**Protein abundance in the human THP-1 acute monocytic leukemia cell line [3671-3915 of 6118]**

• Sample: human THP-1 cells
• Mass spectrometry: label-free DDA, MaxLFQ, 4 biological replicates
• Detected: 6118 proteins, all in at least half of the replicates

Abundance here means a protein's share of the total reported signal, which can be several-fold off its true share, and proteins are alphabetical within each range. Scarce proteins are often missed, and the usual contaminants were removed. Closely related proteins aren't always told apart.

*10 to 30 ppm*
gene name,protein name
AACS,Acetoacetyl-CoA synthetase
ACADS,"Short-chain specific acyl-CoA dehydrogenase, mitochondrial"
ACE,Angiotensin-converting enzyme
ACOT8,Acyl-coenzyme A thioesterase 8
ADD2,Beta-adducin
AFG1L,AFG1-like ATPase
AGMAT,"Guanidino acid hydrolase, mitochondrial"
ALAD,Delta-aminolevulinic acid dehydratase
ANAPC4,Anaphase-promoting complex subunit 4
ANKRD13D,Ankyrin repeat domain-containing protein 13D
ARAP3,"Arf-GAP with Rho-GAP domain, ANK repeat and PH domain-containing protein 3"
ARL3,ADP-ribosylation factor-like protein 3
ARL6IP4,ADP-ribosylation factor-like protein 6-interacting protein 4
ASCC1,Activating signal cointegrator 1 complex subunit 1
ATRN,Attractin
BABAM2,BRISC and BRCA1-A complex member 2
BAG3,BAG family molecular chaperone regulator 3
BARD1,BRCA1-associated RING domain protein 1
BLTP3A,Bridge-like lipid transfer protein family member 3A
BNIP2,BCL2/adenovirus E1B 19 kDa protein-interacting protein 2
BPNT2,"Golgi-resident adenosine 3',5'-bisphosphate 3'-phosphatase"
BRD7,Bromodomain-containing protein 7
C11orf54,Ester hydrolase C11orf54
CAMSAP1,Calmodulin-regulated spectrin-associated protein 1
CASP7,Caspase-7
CCDC9,Coiled-coil domain-containing protein 9
CCS,Copper chaperone for superoxide dismutase
CD70,CD70 antigen
CDCA8,Borealin
CDK7,Cyclin-dependent kinase 7
CENPB,Major centromere autoantigen B
CEP350,Centrosome-associated protein 350
CERS6,Ceramide synthase 6
CHEK2,Serine/threonine-protein kinase Chk2
CHLSN,Protein cholesin
CHRAC1,Chromatin accessibility complex protein 1
CLN6,Ceroid-lipofuscinosis neuronal protein 6
CLTCL1,Clathrin heavy chain 2
CNOT4,CCR4-NOT transcription complex subunit 4
COG6,Conserved oligomeric Golgi complex subunit 6
COQ6,"Ubiquinone biosynthesis monooxygenase COQ6, mitochondrial"
CUTC,Copper homeostasis protein cutC homolog
CYB5R4,Cytochrome b5 reductase 4
CYP20A1,Cytochrome P450 20A1
DCP2,m7GpppN-mRNA hydrolase
DDX55,ATP-dependent RNA helicase DDX55
DDX59,Probable ATP-dependent RNA helicase DDX59
DENND10/DENND10P1,DENN domain-containing protein 10
DENND4B,DENN domain-containing protein 4B
DERL1,Derlin-1
DHRS7,Dehydrogenase/reductase SDR family member 7
DHX33,ATP-dependent RNA helicase DHX33
DHX35,Probable ATP-dependent RNA helicase DHX35
DIAPH3,Protein diaphanous homolog 3
DNASE2,Deoxyribonuclease-2-alpha
DNMT3A,DNA (cytosine-5)-methyltransferase 3A
DPM3,Dolichol-phosphate mannosyltransferase subunit 3
DTX3L,E3 ubiquitin-protein ligase DTX3L
DYNC2H1,Cytoplasmic dynein 2 heavy chain 1
DYRK1A,Dual specificity tyrosine-phosphorylation-regulated kinase 1A
EIF1AD,Probable RNA-binding protein EIF1AD
EIF2D,Eukaryotic translation initiation factor 2D
EIF4EBP2,Eukaryotic translation initiation factor 4E-binding protein 2
ELL,RNA polymerase II elongation factor ELL
EMILIN1,EMILIN-1
ERAL1,"GTPase Era, mitochondrial"
ERGIC2,Endoplasmic reticulum-Golgi intermediate compartment protein 2
EVL,Ena/VASP-like protein
EXOC6,Exocyst complex component 6
EXOSC1,Exosome complex component CSL4
FAM91A1,Protein FAM91A1
FASTKD5,"FAST kinase domain-containing protein 5, mitochondrial"
FBXO6,F-box only protein 6
FCGR2A,Low affinity immunoglobulin gamma Fc region receptor II-a
FHL3,Four and a half LIM domains protein 3
FIS1,Mitochondrial fission 1 protein
GADD45GIP1,Large ribosomal subunit protein mL64
GATD1,Glutamine amidotransferase-like class 1 domain-containing protein 1
GDI1,Rab GDP dissociation inhibitor alpha
GGPS1,Geranylgeranyl pyrophosphate synthase
GMFB,Glia maturation factor beta
GPATCH8,G patch domain-containing protein 8
GRAMD4,GRAM domain-containing protein 4
GSTM2,Glutathione S-transferase Mu 2
GTF2E1,General transcription factor IIE subunit 1
GTF2H2/GTF2H2C,General transcription factor IIH subunit 2
GTPBP10,GTP-binding protein 10
HACD2,Very-long-chain (3R)-3-hydroxyacyl-CoA dehydratase 2
HAX1,HCLS1-associated protein X-1
HIGD2A,"HIG1 domain family member 2A, mitochondrial"
HMCES,Abasic site processing protein HMCES
HS2ST1,Heparan sulfate 2-O-sulfotransferase 1
IBA57,"Iron-sulfur cluster assembly factor IBA57, mitochondrial"
IGFBP2,Insulin-like growth factor-binding protein 2
IMPA2,Inositol monophosphatase 2
IRF3,Interferon regulatory factor 3
ISCU,Iron-sulfur cluster assembly enzyme ISCU
KCTD12,BTB/POZ domain-containing protein KCTD12
KDM2A,Lysine-specific demethylase 2A
KDSR,3-ketodihydrosphingosine reductase
KYAT3,Kynurenine--oxoglutarate transaminase 3
LAMC1,Laminin subunit gamma-1
LPXN,Leupaxin
LRRC41,Leucine-rich repeat-containing protein 41
LRRC57,Leucine-rich repeat-containing protein 57
MAK16,Protein MAK16 homolog
MAP2K4,Dual specificity mitogen-activated protein kinase kinase 4
MAP3K20,Mitogen-activated protein kinase kinase kinase 20
MBD1,Methyl-CpG-binding domain protein 1
MBOAT7,Membrane-bound acylglycerophosphatidylinositol O-acyltransferase MBOAT7
MCAT,"Malonyl-CoA-acyl carrier protein transacylase, mitochondrial"
MED12,Mediator of RNA polymerase II transcription subunit 12
MED15,Mediator of RNA polymerase II transcription subunit 15
MED16,Mediator of RNA polymerase II transcription subunit 16
MED8,Mediator of RNA polymerase II transcription subunit 8
METTL16,RNA N(6)-adenosine-methyltransferase METTL16
MIDEAS,Mitotic deacetylase-associated SANT domain protein
MIS18BP1,Mis18-binding protein 1
MKLN1,Muskelin
MLKL,Mixed lineage kinase domain-like protein
MMTAG2,Multiple myeloma tumor-associated protein 2
MNAT1,CDK-activating kinase assembly factor MAT1
MORF4L2,Mortality factor 4-like protein 2
MROH1,Maestro heat-like repeat-containing protein family member 1
MRPS10,Small ribosomal subunit protein uS10m
MRPS11,Small ribosomal subunit protein uS11m
MRPS12,Small ribosomal subunit protein uS12m
MRPS14,Small ribosomal subunit protein uS14m
MRPS17,Small ribosomal subunit protein uS17m
MRRF,"Ribosome-recycling factor, mitochondrial"
MTM1,Myotubularin
MYO1C,Unconventional myosin-Ic
NAXD,ATP-dependent (S)-NAD(P)H-hydrate dehydratase
NCEH1,Neutral cholesterol ester hydrolase 1
NCK1,SH2/SH3 adapter protein NCK1
NDUFA3,NADH dehydrogenase [ubiquinone] 1 alpha subcomplex subunit 3
NDUFB1,NADH dehydrogenase [ubiquinone] 1 beta subcomplex subunit 1
NFU1,"NFU1 iron-sulfur cluster scaffold homolog, mitochondrial"
NIBAN2,Protein Niban 2
NOL7,U3 small nucleolar RNA-associated protein NOL7
NRBF2,Nuclear receptor-binding factor 2
NSA2,Ribosome biogenesis protein NSA2 homolog
ORC5,Origin recognition complex subunit 5
OTUD6B,Deubiquitinase OTUD6B
PASK,PAS domain-containing serine/threonine-protein kinase
PATL1,Protein PAT1 homolog 1
PCYOX1L,Prenylcysteine oxidase 1-like
PDCD2L,Programmed cell death protein 2-like
PHF20L1,PHD finger protein 20-like protein 1
PIP4K2C,Phosphatidylinositol 5-phosphate 4-kinase type-2 gamma
PLBD2,Putative phospholipase B-like 2
PLD1,Phospholipase D1
PNKD,Probable thioesterase PNKD
PPFIA1,Liprin-alpha-1
PPP1R14B,Protein phosphatase 1 regulatory subunit 14B
PPP1R18,Phostensin
PPP2R5E,Serine/threonine-protein phosphatase 2A 56 kDa regulatory subunit epsilon isoform
PPP6R2,Serine/threonine-protein phosphatase 6 regulatory subunit 2
PRC1,Protein regulator of cytokinesis 1
PRKAB1,5'-AMP-activated protein kinase subunit beta-1
PRSS12,Neurotrypsin
PTGR1,Prostaglandin reductase 1
PTK7,Inactive tyrosine-protein kinase 7
PTPRE,Receptor-type tyrosine-protein phosphatase epsilon
PUM2,Pumilio homolog 2
QSOX2,Sulfhydryl oxidase 2
RABGAP1,Rab GTPase-activating protein 1
RABGGTB,Geranylgeranyl transferase type-2 subunit beta
RALBP1,RalA-binding protein 1
RAP2B,Ras-related protein Rap-2b
RAPGEF6,Rap guanine nucleotide exchange factor 6
RASAL3,RAS protein activator like-3
RBM7,RNA-binding protein 7
REXO4,RNA exonuclease 4
RIOK1,Serine/threonine-protein kinase RIO1
RIPK1,Receptor-interacting serine/threonine-protein kinase 1
RLIG1,RNA ligase 1
RMDN3,Regulator of microtubule dynamics protein 3
RNF123,E3 ubiquitin-protein ligase RNF123
RPL26L1,Ribosomal protein uL24-like
RPP40,Ribonuclease P protein subunit p40
RPUSD2,Pseudouridylate synthase RPUSD2
RRAGC,Ras-related GTP-binding protein C
RSBN1,Lysine-specific demethylase 9
SAP30,Histone deacetylase complex subunit SAP30
SASH3,SAM and SH3 domain-containing protein 3
SETD2,Histone-lysine N-methyltransferase SETD2
SH3GLB2,Endophilin-B2
SHPRH,E3 ubiquitin-protein ligase SHPRH
SIL1,Nucleotide exchange factor SIL1
SKAP2,Src kinase-associated phosphoprotein 2
SLC1A4,Neutral amino acid transporter A
SLC20A1,Sodium-dependent phosphate transporter 1
SLMAP,Sarcolemmal membrane-associated protein
SMAD2,Mothers against decapentaplegic homolog 2
SMG1,Serine/threonine-protein kinase SMG1
SMYD5,Protein-lysine N-trimethyltransferase SMYD5
SNX17,Sorting nexin-17
SOAT1,Sterol O-acyltransferase 1
SPDL1,Protein Spindly
SPIN1,Spindlin-1
SRFBP1,Serum response factor-binding protein 1
STAM2,Signal transducing adapter molecule 2
STEAP3,Metalloreductase STEAP3
STK38,Serine/threonine-protein kinase 38
STX18,Syntaxin-18
STX8,Syntaxin-8
SULT1A1/SULT1A2,Sulfotransferase 1A1
SUPT4H1,Transcription elongation factor SPT4
SYF2,Pre-mRNA-splicing factor SYF2
SYNRG,Synergin gamma
TAF5,Transcription initiation factor TFIID subunit 5
TCF25,Ribosome quality control complex subunit TCF25
TDP2,Tyrosyl-DNA phosphodiesterase 2
TMEM126A,Transmembrane protein 126A
TMEM192,Transmembrane protein 192
TMEM87A,Transmembrane protein 87A
TOR1A,Torsin-1A
TOR4A,Torsin-4A
TRIM56,E3 ubiquitin-protein ligase TRIM56
TRMT10A,tRNA methyltransferase 10 homolog A
TRMT11,tRNA (guanine(10)-N(2))-methyltransferase TRMT11
UBL4A,Ubiquitin-like protein 4A
UNK,RING finger protein unkempt homolog
UQCC1,Ubiquinol-cytochrome c reductase complex assembly factor 1
URM1,Ubiquitin-related modifier 1
USP13,Ubiquitin carboxyl-terminal hydrolase 13
USP16,Ubiquitin carboxyl-terminal hydrolase 16
USP34,Ubiquitin carboxyl-terminal hydrolase 34
UTP25,U3 small nucleolar RNA-associated protein 25 homolog
VAMP3,Vesicle-associated membrane protein 3
VPS35L,VPS35 endosomal protein-sorting factor-like
VPS39,Vam6/Vps39-like protein
VPS51,Vacuolar protein sorting-associated protein 51 homolog
VTI1B,Vesicle transport through interaction with t-SNAREs homolog 1B
WDR44,WD repeat-containing protein 44
XPNPEP3,Xaa-Pro aminopeptidase 3
YTHDF1,YTH domain-containing family protein 1
ZBTB11,Zinc finger and BTB domain-containing protein 11
ZFP36L2,mRNA decay activator protein ZFP36L2
ZNF385A,Zinc finger protein 385A
ZNF428,Zinc finger protein 428
ZNF451,E3 SUMO-protein ligase ZNF451
ZNF622,Cytoplasmic 60S subunit biogenesis factor ZNF622
ZZEF1,Zinc finger ZZ-type and EF-hand domain-containing protein 1